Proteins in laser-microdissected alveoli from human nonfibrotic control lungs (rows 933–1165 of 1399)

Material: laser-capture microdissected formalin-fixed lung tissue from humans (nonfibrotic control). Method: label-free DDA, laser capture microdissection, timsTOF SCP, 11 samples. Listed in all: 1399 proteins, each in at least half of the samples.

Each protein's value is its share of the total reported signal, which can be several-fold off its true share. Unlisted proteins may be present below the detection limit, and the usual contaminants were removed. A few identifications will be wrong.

933. RPL35, Large ribosomal subunit protein uL29: 62 ppm
934. SH3BGRL, Adapter SH3BGRL: 62 ppm
935. SCPEP1, Retinoid-inducible serine carboxypeptidase: 62 ppm
936. CD2AP, CD2-associated protein: 62 ppm
937. ENDOD1, Endonuclease domain-containing 1 protein: 61 ppm
938. TFRC, Transferrin receptor protein 1: 61 ppm
939. RPL29, Large ribosomal subunit protein eL29: 61 ppm
940. RPN2, Dolichyl-diphosphooligosaccharide--protein glycosyltransferase subunit 2: 61 ppm
941. ARHGEF2, Rho guanine nucleotide exchange factor 2: 61 ppm
942. MATR3, Matrin-3: 61 ppm
943. LANCL1, Glutathione S-transferase LANCL1: 61 ppm
944. FDPS, Farnesyl pyrophosphate synthase: 61 ppm
945. LAMTOR4, Ragulator complex protein LAMTOR4: 61 ppm
946. SRC, Proto-oncogene tyrosine-protein kinase Src: 60 ppm
947. TUFT1, Tuftelin: 60 ppm
948. DMKN, Dermokine: 60 ppm
949. PEPD, Xaa-Pro dipeptidase: 60 ppm
950. CAPNS2, Calpain small subunit 2: 60 ppm
951. ATP5PB, ATP synthase peripheral stalk subunit b, mitochondrial: 60 ppm
952. TAP2, Antigen peptide transporter 2: 60 ppm
953. SUB1, Activated RNA polymerase II transcriptional coactivator p15: 59 ppm
954. FAH, Fumarylacetoacetase: 59 ppm
955. DES, Desmin: 59 ppm
956. ITIH2, Inter-alpha-trypsin inhibitor heavy chain H2: 59 ppm
957. IARS2, Isoleucine--tRNA ligase, mitochondrial: 58 ppm
958. RPL30, Large ribosomal subunit protein eL30: 58 ppm
959. SPCS2, Signal peptidase complex subunit 2: 58 ppm
960. SBDS, Ribosome maturation protein SBDS: 58 ppm
961. MAGT1, Dolichyl-diphosphooligosaccharide--protein glycosyltransferase subunit MAGT1: 58 ppm
962. FUS, RNA-binding protein FUS: 58 ppm
963. VWF, von Willebrand factor: 58 ppm
964. USO1, General vesicular transport factor p115: 58 ppm
965. PSMC1, 26S proteasome regulatory subunit 4: 58 ppm
966. GSR, Glutathione reductase, mitochondrial: 58 ppm
967. PGRMC2, Membrane-associated progesterone receptor component 2: 57 ppm
968. AP2M1, AP-2 complex subunit mu: 57 ppm
969. PTMS, Parathymosin: 57 ppm
970. SUGT1, Protein SGT1 homolog: 57 ppm
971. IDH3G, Isocitrate dehydrogenase [NAD] subunit gamma, mitochondrial: 57 ppm
972. PTBP1, Polypyrimidine tract-binding protein 1: 56 ppm
973. PEA15, Astrocytic phosphoprotein PEA-15: 56 ppm
974. GCA, Grancalcin: 56 ppm
975. NADSYN1, Glutamine-dependent NAD(+) synthetase: 56 ppm
976. CALU, Calumenin: 56 ppm
977. MFAP2, Microfibrillar-associated protein 2: 56 ppm
978. PACSIN2, Protein kinase C and casein kinase substrate in neurons protein 2: 56 ppm
979. KHDRBS1, KH domain-containing, RNA-binding, signal transduction-associated protein 1: 56 ppm
980. SSR1, Translocon-associated protein subunit alpha: 55 ppm
981. MYO1D, Unconventional myosin-Id: 55 ppm
982. NUTF2, Nuclear transport factor 2: 55 ppm
983. KTN1, Kinectin: 55 ppm
984. PITHD1, PITH domain-containing protein 1: 55 ppm
985. RAB2A, Ras-related protein Rab-2A: 55 ppm
986. AMBP, Protein AMBP: 55 ppm
987. CSE1L, Exportin-2: 55 ppm
988. DYNLRB1, Dynein light chain roadblock-type 1: 54 ppm
989. EIF3E, Eukaryotic translation initiation factor 3 subunit E: 54 ppm
990. STMN1, Stathmin: 54 ppm
991. UGP2, UTP--glucose-1-phosphate uridylyltransferase: 54 ppm
992. PPP1CB, Serine/threonine-protein phosphatase PP1-beta catalytic subunit: 54 ppm
993. LRP1, Prolow-density lipoprotein receptor-related protein 1: 54 ppm
994. MYL9, Myosin regulatory light polypeptide 9: 54 ppm
995. TNKS1BP1, 182 kDa tankyrase-1-binding protein: 54 ppm
996. CLTB, Clathrin light chain B: 53 ppm
997. RPL10, Large ribosomal subunit protein uL16: 53 ppm
998. RPS20, Small ribosomal subunit protein uS10: 53 ppm
999. CPM, Carboxypeptidase M: 53 ppm
1000. CYB5R1, NADH-cytochrome b5 reductase 1: 53 ppm
1001. PGAM1, Phosphoglycerate mutase 1: 53 ppm
1002. SFXN3, Sideroflexin-3: 53 ppm
1003. SUMF2, Inactive C-alpha-formylglycine-generating enzyme 2: 52 ppm
1004. QPCT, Glutaminyl-peptide cyclotransferase: 52 ppm
1005. MTCH1, Mitochondrial carrier homolog 1: 52 ppm
1006. ATP5ME, ATP synthase F(0) complex subunit e, mitochondrial: 52 ppm
1007. NQO2, Ribosyldihydronicotinamide dehydrogenase [quinone]: 52 ppm
1008. TRAPPC3, Trafficking protein particle complex subunit 3: 51 ppm
1009. HNRNPL, Heterogeneous nuclear ribonucleoprotein L: 51 ppm
1010. PLIN3, Perilipin-3: 51 ppm
1011. SEC61B, Protein transport protein Sec61 subunit beta: 51 ppm
1012. ITGA1, Integrin alpha-1: 51 ppm
1013. GNG12, Guanine nucleotide-binding protein G(I)/G(S)/G(O) subunit gamma-12: 51 ppm
1014. EIF5A, Eukaryotic translation initiation factor 5A-1: 51 ppm
1015. SRSF7, Serine/arginine-rich splicing factor 7: 51 ppm
1016. PPP1R12A, Protein phosphatase 1 regulatory subunit 12A: 50 ppm
1017. UQCRFS1, Cytochrome b-c1 complex subunit Rieske, mitochondrial: 50 ppm
1018. PPP3CA, Protein phosphatase 3 catalytic subunit alpha: 50 ppm
1019. ECI1, Enoyl-CoA delta isomerase 1, mitochondrial: 50 ppm
1020. BAX, Apoptosis regulator BAX: 50 ppm
1021. EIF3I, Eukaryotic translation initiation factor 3 subunit I: 50 ppm
1022. LAMP3, Lysosome-associated membrane glycoprotein 3: 50 ppm
1023. GRHPR, Glyoxylate reductase/hydroxypyruvate reductase: 50 ppm
1024. GIMAP1, GTPase IMAP family member 1: 50 ppm
1025. ATP1B1, Sodium/potassium-transporting ATPase subunit beta-1: 50 ppm
1026. CTSC, Dipeptidyl peptidase 1: 50 ppm
1027. CAMK2D, Calcium/calmodulin-dependent protein kinase type II subunit delta: 50 ppm
1028. APMAP, Adipocyte plasma membrane-associated protein: 50 ppm
1029. RPS10, Small ribosomal subunit protein eS10: 50 ppm
1030. ACSL5, Long-chain-fatty-acid--CoA ligase 5: 50 ppm
1031. LAMP2, Lysosome-associated membrane glycoprotein 2: 50 ppm
1032. GNG2, Guanine nucleotide-binding protein G(I)/G(S)/G(O) subunit gamma-2: 49 ppm
1033. COX6C, Cytochrome c oxidase subunit 6C: 49 ppm
1034. GNB1, Guanine nucleotide-binding protein G(I)/G(S)/G(T) subunit beta-1: 49 ppm
1035. RPL36, Large ribosomal subunit protein eL36: 49 ppm
1036. LYN, Tyrosine-protein kinase Lyn: 49 ppm
1037. NDUFS1, NADH-ubiquinone oxidoreductase 75 kDa subunit, mitochondrial: 49 ppm
1038. ABHD10, Palmitoyl-protein thioesterase ABHD10, mitochondrial: 49 ppm
1039. ALDOC, Fructose-bisphosphate aldolase C: 49 ppm
1040. TPD52L2, Tumor protein D54: 49 ppm
1041. SEC24C, Protein transport protein Sec24C: 49 ppm
1042. PSMD2, 26S proteasome non-ATPase regulatory subunit 2: 49 ppm
1043. SMTN, Smoothelin: 49 ppm
1044. SNTB1, Beta-1-syntrophin: 49 ppm
1045. ATP6V1G1, V-type proton ATPase subunit G 1: 48 ppm
1046. DHCR7, 7-dehydrocholesterol reductase: 48 ppm
1047. RASIP1, Ras-interacting protein 1: 48 ppm
1048. TES, Testin: 48 ppm
1049. SGSH, N-sulphoglucosamine sulphohydrolase: 48 ppm
1050. BDH2, Dehydrogenase/reductase SDR family member 6: 48 ppm
1051. GPD1L, Glycerol-3-phosphate dehydrogenase 1-like protein: 48 ppm
1052. SLC34A2, Sodium-dependent phosphate transport protein 2B: 48 ppm
1053. AFDN, Afadin: 47 ppm
1054. NPTN, Neuroplastin: 47 ppm
1055. RPS23, Small ribosomal subunit protein uS12: 47 ppm
1056. KARS1, Lysine--tRNA ligase: 47 ppm
1057. IGLV3-21, Immunoglobulin lambda variable 3-21: 47 ppm
1058. IDH3A, Isocitrate dehydrogenase [NAD] subunit alpha, mitochondrial: 47 ppm
1059. PURA, Transcriptional activator protein Pur-alpha: 47 ppm
1060. CDC37, Hsp90 co-chaperone Cdc37: 47 ppm
1061. CTBP1, C-terminal-binding protein 1: 47 ppm
1062. USP14, Ubiquitin carboxyl-terminal hydrolase 14: 47 ppm
1063. LPCAT1, Lysophosphatidylcholine acyltransferase 1: 47 ppm
1064. ITIH1, Inter-alpha-trypsin inhibitor heavy chain H1: 47 ppm
1065. SNRPF, Small nuclear ribonucleoprotein F: 47 ppm
1066. LGALS3BP, Galectin-3-binding protein: 47 ppm
1067. PDCD10, Programmed cell death protein 10: 46 ppm
1068. AP2B1, AP-2 complex subunit beta: 46 ppm
1069. TAPBP, Tapasin: 46 ppm
1070. RAB5B, Ras-related protein Rab-5B: 46 ppm
1071. TRA2B, Transformer-2 protein homolog beta: 46 ppm
1072. EHD3, EH domain-containing protein 3: 46 ppm
1073. APOL2, Apolipoprotein L2: 45 ppm
1074. DDX5, Probable ATP-dependent RNA helicase DDX5: 45 ppm
1075. ENO2, Gamma-enolase: 45 ppm
1076. EEF1B2, Elongation factor 1-beta: 45 ppm
1077. RALGAPA2, Ral GTPase-activating protein subunit alpha-2: 45 ppm
1078. PTPN1, Tyrosine-protein phosphatase non-receptor type 1: 45 ppm
1079. C4BPA, C4b-binding protein alpha chain: 45 ppm
1080. EPX, Eosinophil peroxidase: 45 ppm
1081. RECQL, ATP-dependent DNA helicase Q1: 45 ppm
1082. CHMP4B, Charged multivesicular body protein 4b: 44 ppm
1083. RAB5A, Ras-related protein Rab-5A: 44 ppm
1084. ARPIN, Arpin: 44 ppm
1085. ACAT2, Acetyl-CoA acetyltransferase, cytosolic: 44 ppm
1086. ANK3, Ankyrin-3: 44 ppm
1087. RETN, Resistin: 44 ppm
1088. STX12, Syntaxin-12: 44 ppm
1089. IMPA1, Inositol monophosphatase 1: 44 ppm
1090. UBXN1, UBX domain-containing protein 1: 44 ppm
1091. SERPINC1, Antithrombin-III: 44 ppm
1092. BCKDHA, 2-oxoisovalerate dehydrogenase subunit alpha, mitochondrial: 44 ppm
1093. EIF3A, Eukaryotic translation initiation factor 3 subunit A: 44 ppm
1094. COPG1, Coatomer subunit gamma-1: 44 ppm
1095. TMPO, Lamina-associated polypeptide 2, isoforms beta/gamma: 44 ppm
1096. CDH13, Cadherin-13: 44 ppm
1097. TPP2, Tripeptidyl-peptidase 2: 43 ppm
1098. PRCP, Lysosomal Pro-X carboxypeptidase: 43 ppm
1099. DLAT, Dihydrolipoyllysine-residue acetyltransferase component of pyruvate dehydrogenase complex, mitochondrial: 43 ppm
1100. BLVRA, Biliverdin reductase A: 43 ppm
1101. CRIP1, Cysteine-rich protein 1: 43 ppm
1102. MFN2, Mitofusin-2: 43 ppm
1103. TUBB1, Tubulin beta-1 chain: 43 ppm
1104. ALDH1B1, Aldehyde dehydrogenase X, mitochondrial: 43 ppm
1105. NCSTN, Nicastrin: 42 ppm
1106. TAP1, Antigen peptide transporter 1: 42 ppm
1107. CDC42BPB, Serine/threonine-protein kinase MRCK beta: 42 ppm
1108. SLC44A2, Choline transporter-like protein 2: 42 ppm
1109. ACTR1A, Alpha-centractin: 42 ppm
1110. CEACAM5, Cell adhesion molecule CEACAM5: 42 ppm
1111. OPTN, Optineurin: 42 ppm
1112. MUCL1, Mucin-like protein 1: 42 ppm
1113. SERPING1, Plasma protease C1 inhibitor: 42 ppm
1114. BPGM, Bisphosphoglycerate mutase: 42 ppm
1115. MAOB, Amine oxidase [flavin-containing] B: 42 ppm
1116. GYG1, Glycogenin-1: 41 ppm
1117. SCAMP3, Secretory carrier-associated membrane protein 3: 41 ppm
1118. PRTN3, Myeloblastin: 41 ppm
1119. CTSV, Cathepsin L2: 41 ppm
1120. TFG, Protein TFG: 41 ppm
1121. PSME2, Proteasome activator complex subunit 2: 41 ppm
1122. TFAM, Transcription factor A, mitochondrial: 41 ppm
1123. PSMD5, 26S proteasome non-ATPase regulatory subunit 5: 41 ppm
1124. DCTN1, Dynactin subunit 1: 41 ppm
1125. LIN7C, Protein lin-7 homolog C: 40 ppm
1126. GPX3, Glutathione peroxidase 3: 40 ppm
1127. LXN, Latexin: 39 ppm
1128. APOBR, Apolipoprotein B receptor: 39 ppm
1129. FABP4, Fatty acid-binding protein, adipocyte: 39 ppm
1130. GAS2L2, GAS2-like protein 2: 39 ppm
1131. EML4, Echinoderm microtubule-associated protein-like 4: 39 ppm
1132. IGKV1-5, Immunoglobulin kappa variable 1-5: 39 ppm
1133. HNRNPF, Heterogeneous nuclear ribonucleoprotein F: 39 ppm
1134. CDH5, Cadherin-5: 39 ppm
1135. FCER1G, High affinity immunoglobulin epsilon receptor subunit gamma: 39 ppm
1136. ARF5, ADP-ribosylation factor 5: 39 ppm
1137. ABI1, Abl interactor 1: 39 ppm
1138. RRAGB, Ras-related GTP-binding protein B: 38 ppm
1139. RTN3, Reticulon-3: 38 ppm
1140. QKI, KH domain-containing RNA-binding protein QKI: 38 ppm
1141. LGALSL, Galectin-related protein: 38 ppm
1142. CD36, Platelet glycoprotein 4: 37 ppm
1143. STT3B, Dolichyl-diphosphooligosaccharide--protein glycosyltransferase subunit STT3B: 37 ppm
1144. ATP6V0A1, V-type proton ATPase 116 kDa subunit a 1: 37 ppm
1145. SLC25A4, ADP/ATP translocase 1: 37 ppm
1146. AEBP1, Adipocyte enhancer-binding protein 1: 37 ppm
1147. MLEC, Malectin: 37 ppm
1148. FARP1, FERM, ARHGEF and pleckstrin domain-containing protein 1: 37 ppm
1149. CD55, Complement decay-accelerating factor: 37 ppm
1150. PRKAR1A, cAMP-dependent protein kinase type I-alpha regulatory subunit: 36 ppm
1151. AQP1, Aquaporin-1: 36 ppm
1152. TSTD1, Thiosulfate:glutathione sulfurtransferase: 36 ppm
1153. PABPN1, Polyadenylate-binding protein 2: 36 ppm
1154. MGP, Matrix Gla protein: 36 ppm
1155. NDUFS3, NADH dehydrogenase [ubiquinone] iron-sulfur protein 3, mitochondrial: 36 ppm
1156. MTDH, Protein LYRIC: 36 ppm
1157. ZC3HAV1, Zinc finger CCCH-type antiviral protein 1: 35 ppm
1158. HPX, Hemopexin: 35 ppm
1159. FKBP2, Peptidyl-prolyl cis-trans isomerase FKBP2: 35 ppm
1160. ATP6V0D1, V-type proton ATPase subunit d 1: 35 ppm
1161. UBE2V2, Ubiquitin-conjugating enzyme E2 variant 2: 35 ppm
1162. ATIC, Bifunctional purine biosynthesis protein ATIC: 35 ppm
1163. RMDN3, Regulator of microtubule dynamics protein 3: 35 ppm
1164. USP9X, Ubiquitin carboxyl-terminal hydrolase 9X: 34 ppm
1165. SIAE, Sialate O-acetylesterase: 34 ppm